Vibrio cholerae TIGR03503 family protein (VC_2232) [Q9KPY0]

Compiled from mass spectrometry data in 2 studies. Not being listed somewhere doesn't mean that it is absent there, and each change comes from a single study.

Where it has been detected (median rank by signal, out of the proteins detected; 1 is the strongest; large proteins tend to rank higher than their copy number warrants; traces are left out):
cultured cells	rank 1100 of 2200 (1 study)

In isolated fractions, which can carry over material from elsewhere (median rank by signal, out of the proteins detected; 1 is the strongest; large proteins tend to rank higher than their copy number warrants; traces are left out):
cultured cells, membranes	rank 420 of 1700 (1 study)

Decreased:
Vibrio cholerae cells | luxO and hapR double knockout vs luxO knockout | 1.3× (n=4)
Vibrio cholerae N16961 cells | rpoN knockout vs parent strain | 1.3× (n=4)